Title: Mus musculus Lpxn, Leupaxin

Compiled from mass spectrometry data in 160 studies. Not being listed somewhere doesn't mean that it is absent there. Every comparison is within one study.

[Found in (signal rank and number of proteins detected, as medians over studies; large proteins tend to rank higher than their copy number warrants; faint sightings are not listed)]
* Hoxb8-derived macrophages; rank 410 of 5100 (2 studies)
* mast cells; rank 490 of 6600 (1 study)
* IMG microglial cells; rank 820 of 7700 (2 studies, 690 to 960)
* Th2 cells; rank 880 of 7200 (2 studies, 720 to 1000)
* bone marrow-derived macrophages; rank 670 of 3600 (13 studies, middle half 650 to 820)
* MutuDC cells; rank 910 of 6400 (1 study)
* immortalized bone marrow-derived macrophages; rank 760 of 4400 (5 studies, 360 to 940)
* RAW264.7 cells; rank 850 of 5100 (4 studies, 500 to 1700)
* J774A.1 cells; rank 920 of 5900 (1 study)
* γδT17 cells; rank 940 of 6100 (1 study)
* marginal zone B cells; rank 870 of 4900 (1 study)
* splenic marginal zone B cells; rank 870 of 4900 (1 study)
* BV-2 cells; rank 1000 of 6000 (5 studies, 810 to 2100)
* B cells; rank 1100 of 6000 (3 studies, 760 to 2700)
* peritoneal mast cells; rank 970 of 4700 (1 study)
* activated B cells; rank 1300 of 7800 (2 studies, 570 to 2000)
* CD4+ T cells; rank 1200 of 6600 (8 studies, middle half 940 to 1800)
* peritoneal exudate cells; rank 1000 of 4700 (1 study)
* cultured microglia; rank 1300 of 7000 (1 study)
* spleen T cells; rank 890 of 3300 (1 study)
* BMA3.1A7 cells; rank 1200 of 5500 (1 study)
* bone marrow-derived macrophages (Mus musculus with Mycobacterium avium); rank 730 of 2100 (1 study)
* spleen B cells; rank 1300 of 5900 (2 studies, 940 to 1600)
* lymph node T cells; rank 1400 of 7000 (1 study)
* N9 microglia; rank 1400 of 6300 (1 study)
* CD8+ T cells; rank 1500 of 6500 (15 studies, middle half 1100 to 2100)
* Th17 cells; rank 1300 of 4600 (2 studies, 960 to 1500)
* microglia; rank 1400 of 6000 (9 studies, middle half 1100 to 1600)
* RAW264.7 cells (Mus musculus with Streptococcus suis); rank 1000 of 2800 (1 study)
* induced regulatory T cells; rank 1200 of 3800 (1 study)
* spleen; rank 1600 of 6800 (10 studies, middle half 1500 to 2500)
* macrophages; rank 1500 of 5500 (2 studies, 510 to 2400)
* naive CD8+ T cells; rank 1400 of 4700 (2 studies, 1400 to 1500)
* T cells; rank 1500 of 5100 (4 studies, 1100 to 1600)
* preosteoclasts; rank 1600 of 5600 (1 study)
* cytotoxic T cells; rank 1800 of 6600 (5 studies, 1100 to 2100)
* activated splenocytes; rank 1700 of 5000 (1 study)
* peritoneal macrophages; rank 1900 of 6800 (1 study)
* gonadal white adipocytes; rank 2000 of 7600 (1 study)
* Ba/F3 cells; rank 1700 of 4900 (3 studies, 1700 to 2400)
* activated T cells; rank 1300 of 2300 (1 study)
* subcutaneous white adipose tissue; rank 2300 of 6900 (2 studies, 1200 to 3400)
* osteoclasts; rank 1700 of 3400 (1 study)
* pre-B cells; rank 1600 of 3000 (2 studies, 1200 to 1900)
* natural killer cells; rank 1900 of 4600 (2 studies, 1500 to 2300)
* immortalized macrophages; rank 2000 of 4900 (1 study)
* dorsal root ganglion macrophages; rank 1300 of 1900 (1 study)
* AML cells; rank 2200 of 5600 (1 study)
* alveolar macrophages; rank 1900 of 4000 (1 study)
* thymus; rank 2700 of 7800 (3 studies, 2200 to 3300)
* bone marrow-derived dendritic cells; rank 1700 of 3200 (1 study)
* naive CD4+ T cells; rank 1800 of 3500 (2 studies, 1600 to 1900)
* bone marrow monocytes; rank 2000 of 4100 (1 study)
* visceral adipose tissue; rank 2900 of 8700 (1 study)
* bone marrow inflammatory monocytes; rank 2600 of 6700 (1 study)
* splenic red pulp macrophages; rank 2700 of 6400 (1 study)
* epididymal white adipose tissue; rank 2500 of 5500 (2 studies, 2100 to 2900)
* hematopoietic progenitor cells; rank 2900 of 6600 (1 study)
* spinal cord macrophages; rank 3300 of 8400 (1 study)
* T-cell blasts; rank 2400 of 4100 (1 study)
* leukemia stem cells; rank 3300 of 6100 (2 studies, 2500 to 4000)
* bone marrow pro/pre-B cells; rank 2700 of 4200 (1 study)
* subcutaneous adipose tissue; rank 4200 of 8700 (1 study)
* blood myeloid cells; rank 3800 of 6000 (1 study)
* embryonic fibroblasts; rank 4900 of 8800 (1 study)
* lung; rank 4500 of 7100 (2 studies, 3700 to 5300)
* intestine; rank 5100 of 8000 (1 study)
* brown adipose tissue; rank 5200 of 7900 (1 study)
* liver; rank 5500 of 8700 (4 studies, 2300 to 7300)

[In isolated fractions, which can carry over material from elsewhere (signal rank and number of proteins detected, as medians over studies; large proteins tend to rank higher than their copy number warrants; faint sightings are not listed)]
* RAW264.7 cells, phagosomes; rank 800 of 2800 (1 study)

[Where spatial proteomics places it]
* cytosol; RAW264.7 cells

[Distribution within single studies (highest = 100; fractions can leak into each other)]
* spleen 100, thymus 36, lung 16

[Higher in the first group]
* FACS-sorted blood progenitor cells from mice | GATA-2 -77 enhancer mutant vs wild type | 2.5-fold (n=3)
* cytoplasmic fraction of bone marrow cells from INR leukemic mice co-cultured with bone marrow endothelial cells | Compound 27 Elovl1 inhibitor (5 days) vs vehicle | 3-fold (n=3)
* membrane fraction of bone marrow cells from INR leukemic mice co-cultured with bone marrow endothelial cells | Compound 27 Elovl1 inhibitor (7 days) vs vehicle | 2-fold (n=3)
* sorted CD45-intermediate B220-intermediate IgM-negative pro- and pre-B cell precursors from bone marrow of mice | leukemia with heterozygous mutant IL7R vs control pro/pre-B cells | 1.6-fold (n=3)
* primary CD4+ T cells from mice transduced with an empty vector | CD3/CD28 activation for 48 h vs non-stimulated, empty vector | 1.6-fold (n=4)
* decellularized extracellular matrix of colon from mice | DSS colitis day 10 vs healthy | 2-fold (n=5)
* decellularized extracellular matrix of colon from mice | DSS colitis day 38 vs healthy | 2.2-fold (n=5)
* decellularized extracellular matrix of colon from mice | DSS colitis day 80 vs healthy | 2.2-fold (n=5)
* distal colon of mice | treated vs untreated | 2-fold (n=8)
* L3-5 dorsal root ganglia of 12-week-old female mice | spared nerve injury vs sham, 10 days after surgery | 1.6-fold (n=6)
* epididymal visceral white adipose tissue of mice | 8 weeks high-fat diet vs 8 weeks regular chow | quantified only in HFD 8 wk (n=5)
* epididymal visceral white adipose tissue of mice | 4 weeks high-fat diet then 4 weeks chow vs 8 weeks regular chow | quantified only in HFD then chow (n=5)
* immortalized adult-derived mouse microglial (IMG) cells | interleukin-4 (24 h) vs untreated, in Kdm5b knockout cells | 1.8-fold (n=3)
* kidney of mice with hepatocyte-specific Uox deletion and control mice | liver-specific Uox knockout vs control | 3.8-fold (n=6)
* liver of mice | CDAHFD vs regular chow | 2-fold (n=6)
* liver of male C57BL/6 mice | CCl4 vs olive oil control | 1.4-fold (n=3)
* cytoplasmic fraction of livers from 3-month-old C57BL/6 mice | hepatocyte-specific Atg7 knockout vs control | 4.6-fold
* liver of mice | high-fat diet vs normal chow diet | 1.9-fold (n=8)
* cultured primary mouse mast cells | IgE, IL-4 and IL-33 vs untreated | 1.7-fold (n=4)
* pancreas of mice | cerulein-induced acute pancreatitis vs sham | 1.6-fold (n=6)
* paw skin (dermis and epidermis) of C57BL/6J mice | 14-week-old vs 4-week-old females | 2.3-fold (n=4)
* proximal colon of mice | treated vs untreated | 2-fold (n=8)
* right ventricle of mice | Pkp2 conditional knockout vs control | 1.4-fold (n=5)
* back skin of adult mice | zileuton vs vehicle gel, both with imiquimod | 1.9-fold (n=6)
* spleen of C57BL/6J mice | 4 weeks vs 1 week of age | 3.9-fold (n=10)
* flow-sorted splenic CD4+ T cells from Plasmodium chabaudi-infected mice at day 6 of infection | activated (CD11a-positive) vs control (CD11a-negative) CD4+ T cells, in wild-type mice | 2.6-fold (n=3)
* flow-sorted splenic CD4+ T cells from Plasmodium chabaudi-infected mice at day 6 of infection | activated (CD11a-positive) vs control (CD11a-negative) CD4+ T cells, in P2rx7 knockout mice | 1.8-fold (n=3)
* visceral white adipose tissue of adult male C57BL/6 mice | high-fat diet vs control diet | quantified only in HFD (n=6)

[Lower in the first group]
* B cells purified from lymph nodes of adult C57BL/6 mice | anti-IgM (40 h) vs naive | 2.4-fold (n=3)
* B cells purified from lymph nodes of adult C57BL/6 mice | anti-IgM + anti-CD40 (40 h) vs naive | 3.6-fold (n=3)
* primary CD4+ T cells from mice transduced with a Foxk1 vector vs primary CD4+ T cells from mice transduced with an empty vector | FOXK1 overexpression vs empty vector, non-stimulated | 1.5-fold (n=4)
* primary CD4+ T cells from mice transduced with a Foxk1 vector vs primary CD4+ T cells from mice transduced with an empty vector | FOXK1 overexpression vs empty vector, both activated with CD3/CD28 for 24 h | 1.6-fold (n=4)
* primary CD4+ T cells from mice transduced with a Foxk1 vector vs primary CD4+ T cells from mice transduced with an empty vector | FOXK1 overexpression vs empty vector, both activated with CD3/CD28 for 48 h | 1.9-fold (n=4)
* CD8+ T cells from wild-type mice | CD3/CD28 stimulation for 48 h vs not stimulated, Foxk1 knockout | 1.8-fold (n=4)
* Lin-negative leukemia stem cells sorted from spleens of leukemic mice | Slc6a6 (TauT) knockout vs wild type | 2.8-fold (n=5)
* liver of male C57BL/6 mice | NPLC0393 vs no NPLC0393, both with CCl4 | 1.5-fold (n=3)
* cytoplasmic fraction of livers from 3-month-old C57BL/6 mice | p62 S351A knock-in vs p62 wild type, both with hepatocyte Atg7 knockout | 3.2-fold
* cytoplasmic fraction of livers from 3-month-old C57BL/6 mice | p62 T352A knock-in vs p62 wild type, both with hepatocyte Atg7 knockout | 2.5-fold
* purified monocytic myeloid-derived suppressor cells differentiated ex vivo from bone marrow of C57BL/6 mice vs ex vivo differentiated bone marrow-derived myeloid cells of C57BL/6 mice cultured in B16F0-MCSF conditioned medium | monocytic MDSC vs TAM | 3.3-fold (n=3)
* naive CD4+ T cells purified from spleens of mice | 24 h activation with anti-CD3/CD28 vs resting, young mice | 2.7-fold (n=3)
* subcutaneous white adipose tissue of male C57BL/6J mice | cold (5 °C) vs thermoneutral (30 °C), 3 weeks | 1.7-fold (n=5)

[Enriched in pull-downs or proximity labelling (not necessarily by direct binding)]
* acyl-biotin exchange pull-downs from immortalized mouse bone marrow-derived macrophages | hydroxylamine-treated vs no-hydroxylamine control, LPS-stimulated cells | 9.8-fold (n=3)

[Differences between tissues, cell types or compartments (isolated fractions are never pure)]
* Mus musculus | cTECs vs mTECs | 1.9-fold higher (n=3)
* Mus musculus | pDC vs cDC1 | 1.8-fold lower (n=4)
* Mus musculus T-cell blasts | CD8+ vs CD4+ T-cell blast lysate | 2-fold higher (n=3)
* Mus musculus | thymus vs spleen | 3.2-fold lower (n=3)

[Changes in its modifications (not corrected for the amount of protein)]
* S49 phosphorylation (Q99N69): mouse Ba/F3 pro-B cells expressing JAK2 V617F | MEK inhibitor vs DMSO | quantified only in MEK inhibitor (n=4)
* S54 phosphorylation (Q99N69): mouse Ba/F3 pro-B cells expressing JAK2 | ruxolitinib and EPO vs EPO alone, wild-type JAK2 | 1.8-fold lower (n=4)
* S54 phosphorylation (Q99N69): mouse Ba/F3 pro-B cells expressing JAK2 V617F | Ybx1 shRNA knockdown vs non-targeting shRNA | 1.6-fold lower (n=4)
* S54 phosphorylation (Q99N69): mouse Ba/F3 cells expressing FLT3-ITD with the insertion in the juxtamembrane domain | quizartinib (24 h) vs untreated | 1.9-fold lower (n=4)
* S54 phosphorylation (Q99N69): hippocampus of adult male C57BL/6N mice | pilocarpine-induced status epilepticus vs mock treatment, both 24 h after, diazepam given to both | 1.3-fold higher (n=4)